Danio rerio cwc15, Protein CWC15 homolog

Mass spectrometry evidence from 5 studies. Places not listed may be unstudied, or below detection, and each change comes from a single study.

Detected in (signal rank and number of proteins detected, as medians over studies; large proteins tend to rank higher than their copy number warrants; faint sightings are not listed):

- embryo  #2000 of 5700 (2 studies, 1800 to 2200)
- ventricle  #2800 of 5000 (1 study)
- atrium  #3000 of 5300 (1 study)
- larva  #3300 of 6000 (1 study)
- PAC2 cells  #3800 of 6400 (1 study)